Mus musculus Eif2s1 Eukaryotic translation initiation factor 2 subunit 1 [Q6ZWX6] (entries 1 to 246 of 492)

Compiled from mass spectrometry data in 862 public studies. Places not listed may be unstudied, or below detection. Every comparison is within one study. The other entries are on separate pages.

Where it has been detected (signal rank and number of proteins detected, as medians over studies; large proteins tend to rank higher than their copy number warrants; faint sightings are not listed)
- blood myeloid cells [rank 77 of 6000 (1 study)]
- activated CD4+ T cells [rank 120 of 4600 (2 studies, 110 to 130)]
- reticulocytes [rank 80 of 2000 (1 study)]
- mini-oocytes [rank 190 of 6000 (1 study)]
- small cell lung cancer cells [rank 200 of 5700 (1 study)]
- BV-2 cells [rank 230 of 6000 (5 studies, 170 to 270)]
- MEF cells [rank 210 of 5100 (1 study)]
- lens fiber cells [rank 140 of 2300 (1 study)]
- head [rank 250 of 5800 (1 study)]
- Pfa1 cells [rank 220 of 4100 (1 study)]
- LLC cells [rank 260 of 5500 (1 study)]
- LM3 cells [rank 270 of 5800 (1 study)]
- kidney medullary cells [rank 230 of 4200 (1 study)]
- J774A.1 cells [rank 210 of 3200 (2 studies, 160 to 260)]
- cytotoxic T cells [rank 300 of 6600 (5 studies, 210 to 440)]
- anterior presomitic mesoderm [rank 320 of 7500 (1 study)]
- CLU177 cells [rank 240 of 4100 (1 study)]
- somites [rank 320 of 7500 (1 study)]
- Hoxb8 progenitor cells [rank 260 of 4800 (1 study)]
- T-cell blasts [rank 240 of 4100 (1 study)]
- gastruloids [rank 270 of 5000 (1 study)]
- B16 cells [rank 290 of 5600 (1 study)]
- BMA3.1A7 cells [rank 290 of 5500 (1 study)]
- Ba/F3 cells [rank 280 of 4900 (3 studies, 250 to 380)]
- forebrain excitatory neurons [rank 270 of 4700 (1 study)]
- posterior presomitic mesoderm [rank 340 of 7400 (1 study)]
- blood progenitor cells [rank 360 of 8300 (1 study)]
- spinal cord neural stem cells [rank 300 of 5400 (1 study)]
- spermatocytes [rank 340 of 7000 (1 study)]
- CD8+ T cells [rank 330 of 6500 (15 studies, middle half 260 to 400)]
- lung fibroblasts [rank 340 of 7100 (1 study)]
- cancer-associated fibroblasts [rank 310 of 5500 (1 study)]
- N9 microglia [rank 330 of 6300 (1 study)]
- pancreatic cancer organoids [rank 300 of 5100 (1 study)]
- lung adenocarcinoma cells [rank 310 of 5500 (1 study)]
- NSC-34 cells [rank 330 of 6300 (1 study)]
- embryonic stem cells [rank 290 of 4900 (26 studies, middle half 260 to 460)]
- ML-1 cells [rank 360 of 7000 (1 study)]
- dorsal root ganglion [rank 390 of 7900 (3 studies, 360 to 500)]
- pluripotent stem cells [rank 370 of 7000 (1 study)]
- Paneth cells [rank 300 of 4600 (1 study)]
- leukemia stem cells [rank 350 of 6100 (2 studies, 290 to 400)]
- activated splenocytes [rank 320 of 5000 (1 study)]
- mIMCD-3 cells [rank 320 of 5100 (2 studies, 300 to 330)]
- lens [rank 250 of 3100 (2 studies, 240 to 260)]
- fibroblasts [rank 360 of 6400 (2 studies, 280 to 440)]
- Paneth cells (Mus musculus with Salmonella enterica) [rank 300 of 4600 (1 study)]
- embryo [rank 350 of 5400 (2 studies, 250 to 440)]
- Th17 cells [rank 320 of 4600 (2 studies, 210 to 430)]
- C2C12 cells [rank 370 of 6100 (2 studies, 220 to 520)]
- TtT/GF cells [rank 210 of 2000 (1 study)]
- blastocyst [rank 300 of 4200 (5 studies, 300 to 320)]
- B16-F10 cells [rank 410 of 7400 (1 study)]
- cardiac outflow tract [rank 380 of 6200 (1 study)]
- pancreas [rank 340 of 4800 (4 studies, 160 to 480)]
- lymph node T cells [rank 410 of 7000 (1 study)]
- bEnd.3 cells [rank 360 of 5300 (2 studies, 350 to 370)]
- Th2 cells [rank 420 of 7200 (2 studies, 280 to 560)]
- spinal cord macrophages [rank 460 of 8400 (1 study)]
- retinal progenitor cells [rank 350 of 4700 (1 study)]
- embryonic fibroblasts [rank 360 of 4800 (26 studies, middle half 300 to 390)]
- pericytes [rank 370 of 5000 (1 study)]
- liver sinusoidal endothelial cells [rank 420 of 6500 (1 study)]
- spermatogonia [rank 400 of 5900 (2 studies, 390 to 410)]
- bone marrow pro/pre-B cells [rank 340 of 4200 (1 study)]
- IMG microglial cells [rank 460 of 7700 (2 studies, 350 to 570)]
- neocortex [rank 380 of 5100 (1 study)]
- tenocytes [rank 420 of 6200 (1 study)]
- NCU10K cells [rank 320 of 3600 (1 study)]
- late 2-cell embryo [rank 390 of 5200 (2 studies, 370 to 420)]
- thymus [rank 490 of 7800 (3 studies, 390 to 590)]
- osteoclasts [rank 320 of 3400 (1 study)]
- MutuDC cells [rank 450 of 6400 (1 study)]
- muscle satellite cells [rank 290 of 2700 (1 study)]
- lung tumor [rank 400 of 5000 (2 studies, 300 to 500)]
- MII oocytes [rank 410 of 5200 (3 studies, 390 to 450)]
- intestinal organoids [rank 390 of 4600 (3 studies, 340 to 440)]
- ovary [rank 470 of 6900 (2 studies, 310 to 640)]
- MPC3 cells [rank 290 of 2500 (1 study)]
- iKras PDAC cells [rank 420 of 5100 (1 study)]
- fetal liver HSPCs [rank 360 of 3800 (1 study)]
- immortalized bone marrow-derived macrophages [rank 390 of 4400 (5 studies, 230 to 1600)]
- pre-B cells [rank 330 of 3000 (2 studies, 210 to 440)]
- NIH-3T3 cells [rank 390 of 4300 (9 studies, middle half 380 to 530)]
- CD4+ T cells [rank 470 of 6100 (9 studies, middle half 390 to 550)]
- Neuro-2a cells [rank 430 of 5200 (4 studies, 320 to 510)]
- embryonic cerebral cortex [rank 470 of 6200 (2 studies, 370 to 570)]
- natural killer cells [rank 400 of 4600 (2 studies, 250 to 560)]
- neural stem cells [rank 380 of 4000 (3 studies, 340 to 460)]
- activated B cells [rank 530 of 7800 (2 studies, 230 to 840)]
- spinal cord stem cell cultures [rank 430 of 4900 (1 study)]
- late 1-cell embryo [rank 440 of 5200 (2 studies)]
- germinal vesicle oocytes [rank 380 of 3800 (2 studies, 360 to 400)]
- tail tendon [rank 300 of 2300 (1 study)]
- naive CD8+ T cells [rank 430 of 4700 (2 studies, 380 to 480)]
- spleen B cells [rank 480 of 5900 (2 studies, 440 to 530)]
- E0771 cells [rank 490 of 6000 (1 study)]
- spleen [rank 490 of 6100 (13 studies, middle half 450 to 650)]
- KPK cells [rank 380 of 3700 (1 study)]
- RAW264.7 cells [rank 390 of 3800 (6 studies, 210 to 960)]
- neural progenitor cells [rank 310 of 2400 (3 studies, 220 to 310)]
- cultured microglia [rank 540 of 7000 (1 study)]
- cortical astrocytes [rank 400 of 3900 (2 studies, 370 to 430)]
- podocytes [rank 480 of 5500 (2 studies, 240 to 720)]
- full-grown oocytes [rank 370 of 3200 (2 studies, 240 to 500)]
- hepatoma cells [rank 600 of 8600 (1 study)]
- immortalized macrophages [rank 380 of 3400 (2 studies, 250 to 510)]
- primary myoblasts [rank 470 of 5000 (2 studies, 370 to 570)]
- RIL-175 cells [rank 290 of 1900 (1 study)]
- preosteoclasts [rank 500 of 5600 (1 study)]
- morula [rank 330 of 2400 (4 studies, 280 to 450)]
- inhibitory forebrain neurons [rank 420 of 3800 (1 study)]
- nucleus pulposus [rank 450 of 4300 (1 study)]
- submandibular gland [rank 430 of 3900 (1 study)]
- MH22a cells [rank 540 of 6300 (1 study)]
- CGR8 cells [rank 540 of 6000 (1 study)]
- lymph node fibroblastic reticular cells [rank 360 of 2800 (1 study)]
- AML12 cells [rank 440 of 4100 (3 studies, 330 to 540)]
- skin fibroblasts [rank 510 of 5400 (1 study)]
- spleen T cells [rank 400 of 3300 (1 study)]
- paw skin [rank 580 of 6900 (2 studies, 520 to 650)]
- bone marrow monocytes [rank 450 of 4100 (1 study)]
- midbrain [rank 500 of 5100 (1 study)]
- mast cells [rank 580 of 6600 (1 study)]
- pancreatic cancer cells [rank 600 of 7100 (1 study)]
- Pfa1 embryonic fibroblasts [rank 310 of 1900 (1 study)]
- preCFU-E bone marrow progenitors [rank 480 of 4400 (1 study)]
- activated T cells [rank 340 of 2300 (1 study)]
- femur [rank 570 of 6200 (1 study)]
- bone marrow [rank 480 of 4400 (4 studies, 280 to 1200)]
- hematopoietic progenitor cells [rank 590 of 6600 (1 study)]
- mammary tumor cells [rank 380 of 2800 (2 studies, 310 to 450)]
- bone marrow inflammatory monocytes [rank 590 of 6700 (1 study)]
- neuroblastoma tumor [rank 660 of 8200 (2 studies, 560 to 760)]
- large intestine [rank 620 of 7300 (1 study)]
- cecal submucosal edema [rank 330 of 2100 (1 study)]
- calvaria [rank 490 of 4600 (1 study)]
- testis [rank 500 of 4800 (10 studies, middle half 430 to 600)]
- AML cells [rank 550 of 5600 (1 study)]
- small intestine [rank 570 of 6000 (2 studies, 480 to 660)]
- 8-cell embryo [rank 320 of 1900 (4 studies, 280 to 370)]
- cortical neurons (Mus musculus with West Nile virus) [rank 520 of 4800 (1 study)]
- T cells [rank 530 of 5100 (4 studies, 270 to 760)]
- forearm bone [rank 600 of 6400 (1 study)]
- granulosa cells [rank 430 of 3200 (1 study)]
- peritoneal macrophages [rank 630 of 6800 (1 study)]
- intestinal epithelial cells [rank 650 of 7300 (1 study)]
- visceral adipose tissue [rank 610 of 6300 (2 studies, 500 to 720)]
- Hoxb8-FL cells [rank 390 of 2600 (1 study)]
- marginal zone B cells [rank 540 of 4900 (1 study)]
- round spermatids [rank 600 of 6100 (2 studies, 510 to 690)]
- splenic marginal zone B cells [rank 540 of 4900 (1 study)]
- hippocampal neurons [rank 660 of 7300 (2 studies, 580 to 750)]
- muscle stem cells [rank 590 of 5900 (2 studies, 450 to 740)]
- CT26 cells [rank 360 of 2100 (1 study)]
- pelvis [rank 610 of 6100 (1 study)]
- bone marrow-derived macrophages [rank 470 of 3600 (13 studies, middle half 400 to 540)]
- jejunum [rank 530 of 4500 (4 studies, 410 to 630)]
- stomach [rank 690 of 7700 (3 studies, 600 to 740)]
- C2C12 myoblasts [rank 330 of 1700 (1 study)]
- 3T3-L1 adipocytes [rank 440 of 3000 (1 study)]
- hematopoietic stem cells [rank 570 of 5100 (2 studies, 510 to 640)]
- kidney glomerulus [rank 760 of 8800 (1 study)]
- 1-cell embryo [rank 360 of 2000 (2 studies, 350 to 380)]
- embryo head [rank 700 of 7400 (1 study)]
- B cells [rank 630 of 6000 (3 studies, 560 to 1400)]
- preMegE bone marrow progenitors [rank 530 of 4200 (1 study)]
- KP-1 cells [rank 500 of 3600 (1 study)]
- GT1-7 cells [rank 500 of 3700 (1 study)]
- subcutaneous adipose tissue [rank 660 of 6200 (2 studies, 540 to 770)]
- 2-cell embryo [rank 360 of 1800 (2 studies, 320 to 400)]
- alveolar type 2 cells [rank 510 of 3700 (1 study)]
- Y1 cells [rank 490 of 3400 (1 study)]
- bone marrow neutrophils [rank 530 of 4000 (3 studies, 490 to 580)]
- metaphase II oocytes [rank 340 of 1600 (1 study)]
- oocytes and preimplantation embryos [rank 430 of 2600 (1 study)]
- PMJ2-R cells [rank 160 of 370 (1 study)]
- microglia [rank 640 of 5600 (10 studies, middle half 530 to 1100)]
- gonadal adipose tissue [rank 690 of 6400 (1 study)]
- RAW264.7 cells (Mus musculus with Streptococcus suis) [rank 460 of 2800 (1 study)]
- pancreatic epithelial cells [rank 630 of 5400 (1 study)]
- colon (Mus musculus with Citrobacter rodentium) [rank 600 of 4700 (1 study)]
- γδT17 cells [rank 680 of 6100 (1 study)]
- cortical neurons [rank 610 of 4900 (9 studies, middle half 580 to 740)]
- LSK hematopoietic stem and progenitor cells [rank 340 of 1500 (1 study)]
- naive CD4+ T cells [rank 520 of 3500 (4 studies, 430 to 630)]
- lung tumor-derived cells [rank 380 of 1800 (1 study)]
- 4-cell embryo [rank 370 of 1700 (4 studies, 290 to 380)]
- calvarial osteoblasts [rank 620 of 4800 (1 study)]
- diaphragm [rank 700 of 6100 (1 study)]
- Hepa 1-6 cells [rank 710 of 6100 (2 studies, 590 to 820)]
- induced regulatory T cells [rank 560 of 3800 (1 study)]
- splenic red pulp macrophages [rank 740 of 6400 (1 study)]
- cortical thymic epithelial cells [rank 500 of 2900 (1 study)]
- muscle [rank 560 of 3500 (2 studies, 430 to 680)]
- lacrimal gland [rank 370 of 1500 (1 study)]
- cortical cultures (Mus musculus with Human alphaherpesvirus 1) [rank 620 of 4100 (1 study)]
- pancreatic islets [rank 720 of 5500 (7 studies, 370 to 1100)]
- glomeruli [rank 960 of 9700 (1 study)]
- peritoneal exudate cells [rank 680 of 4700 (1 study)]
- neural retina [rank 780 of 6200 (2 studies, 750 to 810)]
- peritoneal mast cells [rank 680 of 4700 (1 study)]
- cortico-hippocampal neurons [rank 610 of 3800 (1 study)]
- back skin [rank 600 of 3600 (1 study)]
- rod photoreceptors [rank 320 of 1100 (1 study)]
- kidney tubules [rank 790 of 6100 (2 studies, 780 to 790)]
- oocytes [rank 460 of 2000 (8 studies, middle half 390 to 550)]
- gonadal white adipocytes [rank 900 of 7600 (1 study)]
- C2C12 myotubes [rank 630 of 3700 (4 studies, 350 to 960)]
- Hoxb8-derived neutrophils [rank 650 of 3900 (1 study)]
- small intestine epithelium [rank 680 of 4200 (2 studies)]
- distal colon [rank 810 of 6000 (1 study)]
- Hoxb8-derived macrophages [rank 750 of 5100 (2 studies, 700 to 810)]
- reprogrammed hepatocytes [rank 650 of 3800 (1 study)]
- cortical GFP-negative cells [rank 660 of 3900 (2 studies, 590 to 740)]
- lung neutrophils [rank 670 of 4000 (2 studies, 430 to 920)]
- cardiac endothelial cells [rank 490 of 2100 (1 study)]
- proximal colon [rank 840 of 5900 (1 study)]
- adipose tissue [rank 880 of 6500 (1 study)]
- forepaw [rank 640 of 3500 (1 study)]
- sciatic nerve [rank 800 of 5500 (6 studies, 550 to 890)]
- bone marrow-derived macrophages (Mus musculus with Mycobacterium avium) [rank 520 of 2100 (1 study)]
- macrophages [rank 850 of 5500 (2 studies, 710 to 990)]
- left atrium [rank 840 of 5300 (2 studies, 680 to 1000)]
- bone marrow-derived dendritic cells [rank 620 of 2900 (2 studies, 540 to 710)]
- right atrium [rank 870 of 5500 (2 studies, 710 to 1000)]
- sublingual gland [rank 740 of 3900 (1 study)]
- colon [rank 690 of 3300 (12 studies, middle half 640 to 840)]
- thoracic aorta [rank 790 of 4400 (2 studies, 600 to 980)]
- skin [rank 620 of 2600 (4 studies, 460 to 1200)]
- liver [rank 810 of 4500 (95 studies, middle half 670 to 930)]
- bone marrow-derived dendritic cells (Mus musculus with Murine coronavirus) [rank 610 of 2600 (1 study)]
- glomerulus [rank 790 of 4200 (5 studies, 630 to 1600)]
- skeletal muscle [rank 720 of 3500 (14 studies, middle half 670 to 960)]
- blood basophils [rank 740 of 3700 (1 study)]
- prefrontal cortex [rank 920 of 5600 (4 studies, 600 to 1200)]
- brown adipose tissue [rank 800 of 4300 (11 studies, middle half 690 to 1100)]
- cecum [rank 800 of 4200 (1 study)]
- skeletal muscle fibers [rank 540 of 1800 (1 study)]
- peripheral nerve [rank 680 of 2900 (1 study)]
- cortical cultures [rank 650 of 2700 (2 studies, 570 to 720)]
- alveolar macrophages [rank 800 of 4000 (1 study)]
- mesangial cells [rank 740 of 3500 (1 study)]
- primary neurons [rank 1200 of 9200 (1 study)]
- cortical projection neurons [rank 490 of 1400 (1 study)]
- colon epithelium (Mus musculus with Citrobacter rodentium) [rank 1000 of 6300 (1 study)]